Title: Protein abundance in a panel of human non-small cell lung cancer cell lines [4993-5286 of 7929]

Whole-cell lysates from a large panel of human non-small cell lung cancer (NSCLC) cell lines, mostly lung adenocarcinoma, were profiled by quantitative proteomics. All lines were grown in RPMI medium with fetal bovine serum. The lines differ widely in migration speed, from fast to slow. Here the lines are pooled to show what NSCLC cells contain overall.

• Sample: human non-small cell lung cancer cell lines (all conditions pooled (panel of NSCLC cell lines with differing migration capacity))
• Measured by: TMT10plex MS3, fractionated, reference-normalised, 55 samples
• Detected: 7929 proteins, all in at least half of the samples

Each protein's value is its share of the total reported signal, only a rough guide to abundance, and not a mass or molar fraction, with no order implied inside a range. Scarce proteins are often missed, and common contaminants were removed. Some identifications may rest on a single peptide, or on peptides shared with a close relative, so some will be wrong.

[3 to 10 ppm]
gene name,protein name
ABHD4,(Lyso)-N-acylphosphatidylethanolamine lipase
ABLIM2,Actin-binding LIM protein 2
ABT1,Activator of basal transcription 1
AGFG2,Arf-GAP domain and FG repeat-containing protein 2
ALKBH2,DNA oxidative demethylase ALKBH2
ALKBH8,tRNA (carboxymethyluridine(34)-5-O)-methyltransferase ALKBH8
ANAPC16,Anaphase-promoting complex subunit 16
ANAPC2,Anaphase-promoting complex subunit 2
ANKRD13A,Ankyrin repeat domain-containing protein 13A
ANO3,Anoctamin-3
AP1S3,AP-1 complex subunit sigma-3
APC,Adenomatous polyposis coli protein
APTX,Aprataxin
ARAF,Serine/threonine-protein kinase A-Raf
ARB2A,Cotranscriptional regulator ARB2A
ARHGAP4,Rho GTPase-activating protein 4
ARHGEF10L,Rho guanine nucleotide exchange factor 10-like protein
ARL6,ADP-ribosylation factor-like protein 6
ARL8A,ADP-ribosylation factor-like protein 8A
AS3MT,Arsenite methyltransferase
ASXL2,Putative Polycomb group protein ASXL2
ATG9A,Autophagy-related protein 9A
ATP5MF,"ATP synthase F(0) complex subunit f, mitochondrial"
ATP6V1F,V-type proton ATPase subunit F
AUP1,Lipid droplet-regulating VLDL assembly factor AUP1
BACH1,Transcription regulator protein BACH1
BAG5,BAG family molecular chaperone regulator 5
BCL3,B-cell lymphoma 3 protein
BECN1,Beclin-1
BLOC1S5,Biogenesis of lysosome-related organelles complex 1 subunit 5
BMP2K,BMP-2-inducible protein kinase
BOD1,Biorientation of chromosomes in cell division protein 1
BRD8,Bromodomain-containing protein 8
BRMS1L,Breast cancer metastasis-suppressor 1-like protein
BTBD2,BTB/POZ domain-containing protein 2
C12orf57,Protein C10
C2orf69,Mitochondrial protein C2orf69
C7orf25,UPF0415 protein C7orf25
C8orf33,UPF0488 protein C8orf33
CALCOCO1,Calcium-binding and coiled-coil domain-containing protein 1
CALCOCO2,Calcium-binding and coiled-coil domain-containing protein 2
CAPN7,Calpain-7
CASC3,Protein CASC3
CASP1,Caspase-1
CASP10,Caspase-10
CCDC168,Leucine-rich repeat transmembrane protein CCDC168
CCDC9B,Coiled-coil domain-containing protein 9B
CCNC,Cyclin-C
CCNDBP1,Cyclin-D1-binding protein 1
CCNH,Cyclin-H
CD276,CD276 antigen
CDK16,Cyclin-dependent kinase 16
CDK17,Cyclin-dependent kinase 17
CENPC,Centromere protein C
CEP192,Centrosomal protein of 192 kDa
CEP44,Centrosomal protein of 44 kDa
CERS2,Ceramide synthase 2
CIBAR1,CBY1-interacting BAR domain-containing protein 1
CIR1,Corepressor interacting with RBPJ 1
CLCC1,Chloride channel CLIC-like protein 1
CLSTN1,Calsyntenin-1
CMIP,C-Maf-inducing protein
COL6A3,Collagen alpha-3(VI) chain
CREBBP,CREB-binding protein
CROT,Peroxisomal carnitine O-octanoyltransferase
CTSS,Cathepsin S
CXCL5,C-X-C motif chemokine 5
CYB5R4,Cytochrome b5 reductase 4
DCAF10,DDB1- and CUL4-associated factor 10
DERL1,Derlin-1
DGKH,Diacylglycerol kinase eta
DHRS3,Short-chain dehydrogenase/reductase 3
DHX35,Probable ATP-dependent RNA helicase DHX35
DKK1,Dickkopf-related protein 1
DMXL2,DmX-like protein 2
DNAJB12,DnaJ homolog subfamily B member 12
DNAJB6,DnaJ homolog subfamily B member 6
DNAL1,Dynein axonemal light chain 1
DOCK6,Dedicator of cytokinesis protein 6
DPM3,Dolichol-phosphate mannosyltransferase subunit 3
DSG3,Desmoglein-3
DVL1,Segment polarity protein dishevelled homolog DVL-1
ELAC1,Zinc phosphodiesterase ELAC protein 1
ELP4,Elongator complex protein 4
EPHB4,Ephrin type-B receptor 4
ERCC4,DNA repair endonuclease XPF
FAIM,Fas apoptotic inhibitory molecule 1
FAM118B,Protein FAM118B
FAM20B,Glycosaminoglycan xylosylkinase
FAM32A,Protein FAM32A
FAM76B,Protein FAM76B
FANCD2,Fanconi anemia group D2 protein
FBXO11,F-box only protein 11
FBXO3,F-box only protein 3
FBXO38,F-box only protein 38
FBXO45,F-box/SPRY domain-containing protein 1
FERMT3,Fermitin family homolog 3
FGFR1OP2,FGFR1 oncogene partner 2
FHIP1A,FHF complex subunit HOOK-interacting protein 1A
FIBP,Acidic fibroblast growth factor intracellular-binding protein
FPGT,Fucose-1-phosphate guanylyltransferase
FRMD8P1,Putative FERM domain-containing protein FRMD8P1
GLRX2,"Glutaredoxin-2, mitochondrial"
GNAI1,Guanine nucleotide-binding protein G(i) subunit alpha-1
GOSR2,Golgi SNAP receptor complex member 2
GPCPD1,Glycerophosphocholine phosphodiesterase GPCPD1
GPN1,GPN-loop GTPase 1
GPN3,GPN-loop GTPase 3
GPRIN1,G protein-regulated inducer of neurite outgrowth 1
GSTM1,Glutathione S-transferase Mu 1
HECTD4,Probable E3 ubiquitin-protein ligase HECTD4
HSD17B7,3-keto-steroid reductase/17-beta-hydroxysteroid dehydrogenase 7
HSDL1,Inactive hydroxysteroid dehydrogenase-like protein 1
HYCC1,Hyccin
ICE1,Little elongation complex subunit 1
ICE2,Little elongation complex subunit 2
IMPACT,Protein IMPACT
INPP5F,Phosphatidylinositide phosphatase SAC2
IPO11,Importin-11
ISCA1,"Iron-sulfur cluster assembly 1 homolog, mitochondrial"
KCTD10,BTB/POZ domain-containing adapter for CUL3-mediated RhoA degradation protein 3
KCTD18,BTB/POZ domain-containing protein KCTD18
KIF2B,Kinesin-like protein KIF2B
KLHDC4,Kelch domain-containing protein 4
KRAS,GTPase KRas
L1CAM,Neural cell adhesion molecule L1
LATS1,Serine/threonine-protein kinase LATS1
LENG1,Leukocyte receptor cluster member 1
LGALS8,Galectin-8
LOXL2,Lysyl oxidase homolog 2
LRCH1,Leucine-rich repeat and calponin homology domain-containing protein 1
MAN2B2,Epididymis-specific alpha-mannosidase
MASTL,Serine/threonine-protein kinase greatwall
MCUR1,Mitochondrial calcium uniporter regulator 1
MEAF6,Chromatin modification-related protein MEAF6
MED31,Mediator of RNA polymerase II transcription subunit 31
MED9,Mediator of RNA polymerase II transcription subunit 9
MID1IP1,Mid1-interacting protein 1
MKRN2,E3 ubiquitin-protein ligase makorin-2
MPDU1,Mannose-P-dolichol utilization defect 1 protein
MPLKIP,M-phase-specific PLK1-interacting protein
MPP1,55 kDa erythrocyte membrane protein
MROH1,Maestro heat-like repeat-containing protein family member 1
MRPL32,Large ribosomal subunit protein bL32m
MRPL51,Large ribosomal subunit protein mL51
MRPS18B,Small ribosomal subunit protein mS40
MTCH1,Mitochondrial carrier homolog 1
MTFR1,Mitochondrial fission regulator 1
MTIF3,"Translation initiation factor IF-3, mitochondrial"
MYCBP,c-Myc-binding protein
N4BP1,NEDD4-binding protein 1
NAA40,N-alpha-acetyltransferase 40
NAV1,Neuron navigator 1
NCKIPSD,NCK-interacting protein with SH3 domain
NCS1,Neuronal calcium sensor 1
NEXN,Nexilin
NFATC2IP,NFATC2-interacting protein
NFYB,Nuclear transcription factor Y subunit beta
NOA1,Nitric oxide-associated protein 1
NSUN6,tRNA (cytosine(72)-C(5))-methyltransferase NSUN6
OXNAD1,Oxidoreductase NAD-binding domain-containing protein 1
P3H2,Prolyl 3-hydroxylase 2
PATZ1,"POZ-, AT hook-, and zinc finger-containing protein 1"
PAXIP1,PAX-interacting protein 1
PBX2,Pre-B-cell leukemia transcription factor 2
PBXIP1,Pre-B-cell leukemia transcription factor-interacting protein 1
PCIF1,mRNA (2'-O-methyladenosine-N(6)-)-methyltransferase
PCYOX1L,Prenylcysteine oxidase 1-like
PDE3A,"cGMP-inhibited 3',5'-cyclic phosphodiesterase 3A"
PDK1,"[Pyruvate dehydrogenase (acetyl-transferring)] kinase isozyme 1, mitochondrial"
PEX5,Peroxisomal targeting signal 1 receptor
PFKFB3,"6-phosphofructo-2-kinase/fructose-2,6-bisphosphatase 3"
PHKA2,"Phosphorylase b kinase regulatory subunit alpha, liver isoform"
PHLDA2,Pleckstrin homology-like domain family A member 2
PINX1,PIN2/TERF1-interacting telomerase inhibitor 1
PLEKHM2,Pleckstrin homology domain-containing family M member 2
PLXNA1,Plexin-A1
PMS1,PMS1 protein homolog 1
PNMA1,Paraneoplastic antigen Ma1
POLE2,DNA polymerase epsilon subunit 2
POLR3K,DNA-directed RNA polymerase III subunit RPC10
POM121C,Nuclear envelope pore membrane protein POM 121C
PPP1R9A,Neurabin-1
PPTC7,Protein phosphatase PTC7 homolog
PRAG1,Inactive tyrosine-protein kinase PRAG1
PRKAA2,5'-AMP-activated protein kinase catalytic subunit alpha-2
PRMT9,Protein arginine N-methyltransferase 9
PRXL2B,Prostamide/prostaglandin F synthase
PTGS2,Prostaglandin G/H synthase 2
PTK2B,Protein-tyrosine kinase 2-beta
PYCARD,Apoptosis-associated speck-like protein containing a CARD
RAD17,Cell cycle checkpoint protein RAD17
RAD51,DNA repair protein RAD51 homolog 1
RANBP6,Ran-binding protein 6
RARS2,"Probable arginine--tRNA ligase, mitochondrial"
RBBP7,Histone-binding protein RBBP7
REXO2,"Oligoribonuclease, mitochondrial"
RHOT2,Mitochondrial Rho GTPase 2
RIOK3,Serine/threonine-protein kinase RIO3
RMI1,RecQ-mediated genome instability protein 1
RNASEH2B,Ribonuclease H2 subunit B
RNF123,E3 ubiquitin-protein ligase RNF123
RPF2,Ribosome production factor 2 homolog
RPP25L,Ribonuclease P protein subunit p25-like protein
RPS6KA4,Ribosomal protein S6 kinase alpha-4
RPS6KB2,Ribosomal protein S6 kinase beta-2
RTL8B,Retrotransposon Gag-like protein 8B
RTN4,Reticulon-4
RXRA,Retinoic acid receptor RXR-alpha
SAMD1,Sterile alpha motif domain-containing protein 1
SAP30L,Histone deacetylase complex subunit SAP30L
SASS6,Spindle assembly abnormal protein 6 homolog
SCAMP2,Secretory carrier-associated membrane protein 2
SDC4,Syndecan-4
SEMA3C,Semaphorin-3C
SEMA7A,Semaphorin-7A
SEPHS2,"Selenide, water dikinase 2"
SESTD1,SEC14 domain and spectrin repeat-containing protein 1
SETD7,Histone-lysine N-methyltransferase SETD7
SEZ6L2,Seizure 6-like protein 2
SH3BGRL2,SH3 domain-binding glutamic acid-rich-like protein 2
SHARPIN,Sharpin
SIAH1,E3 ubiquitin-protein ligase SIAH1
SLC12A7,Solute carrier family 12 member 7
SLC16A3,Monocarboxylate transporter 4
SLC27A4,Long-chain fatty acid transport protein 4
SLC39A6,Zinc transporter ZIP6
SLC44A1,Choline transporter-like protein 1
SMARCE1,SWI/SNF-related matrix-associated actin-dependent regulator of chromatin subfamily E member 1
SMPD1,Sphingomyelin phosphodiesterase
SMPD4,Sphingomyelin phosphodiesterase 4
SNX7,Sorting nexin-7
SOAT1,Sterol O-acyltransferase 1
SOWAHC,Ankyrin repeat domain-containing protein SOWAHC
SPAG1,Sperm-associated antigen 1
SSNA1,Microtubule nucleation factor SSNA1
STX8,Syntaxin-8
SUN1,SUN domain-containing protein 1
SYTL2,Synaptotagmin-like protein 2
TAF8,Transcription initiation factor TFIID subunit 8
TASOR2,Protein TASOR 2
TAX1BP3,Tax1-binding protein 3
TBC1D10B,TBC1 domain family member 10B
TBC1D12,TBC1 domain family member 12
TBCEL,Tubulin-specific chaperone cofactor E-like protein
TESC,Calcineurin B homologous protein 3
TFAP2B,Transcription factor AP-2-beta
TFPI,Tissue factor pathway inhibitor
TGFB1I1,Transforming growth factor beta-1-induced transcript 1 protein
TGFBRAP1,Transforming growth factor-beta receptor-associated protein 1
TGIF2,Homeobox protein TGIF2
THEM6,Protein THEM6
THG1L,Probable tRNA(His) guanylyltransferase
TIMP2,Metalloproteinase inhibitor 2
TLE5,TLE family member 5
TMEM30A,Cell cycle control protein 50A
TMLHE,"Trimethyllysine dioxygenase, mitochondrial"
TOR1A,Torsin-1A
TRAPPC11,Trafficking protein particle complex subunit 11
TRIM27,Zinc finger protein RFP
TRMT11,tRNA (guanine(10)-N(2))-methyltransferase TRMT11
TRPS1,Zinc finger transcription factor Trps1
TRUB2,"Pseudouridylate synthase TRUB2, mitochondrial"
TSR2,Pre-rRNA-processing protein TSR2 homolog
TUBB2A,Tubulin beta-2A chain
TUBGCP4,Gamma-tubulin complex component 4
TUBGCP6,Gamma-tubulin complex component 6
UBE2E3,Ubiquitin-conjugating enzyme E2 E3
UBE2S,Ubiquitin-conjugating enzyme E2 S
UBL4A,Ubiquitin-like protein 4A
UBR2,E3 ubiquitin-protein ligase UBR2
UXS1,UDP-glucuronic acid decarboxylase 1
VARS2,"Valine--tRNA ligase, mitochondrial"
VEZF1,Vascular endothelial zinc finger 1
VGLL4,Transcription cofactor vestigial-like protein 4
VIPAS39,Spermatogenesis-defective protein 39 homolog
VMA22,Vacuolar ATPase assembly protein VMA22
WDR37,WD repeat-containing protein 37
WDR76,WD repeat-containing protein 76
WDR81,WD repeat-containing protein 81
WIPF1,WAS/WASL-interacting protein family member 1
YIPF3,Protein YIPF3
ZCCHC3,Zinc finger CCHC domain-containing protein 3
ZFAND2B,AN1-type zinc finger protein 2B
ZFPL1,Zinc finger protein-like 1
ZHX2,Zinc fingers and homeoboxes protein 2
ZMYND11,Zinc finger MYND domain-containing protein 11
ZNF207,BUB3-interacting and GLEBS motif-containing protein ZNF207
ZNF24,Zinc finger protein 24
ZNF532,Zinc finger protein 532
ZNF8,Zinc finger protein 8
ZNF830,Zinc finger protein 830
ZNFX1,NFX1-type zinc finger-containing protein 1
ZZZ3,ZZ-type zinc finger-containing protein 3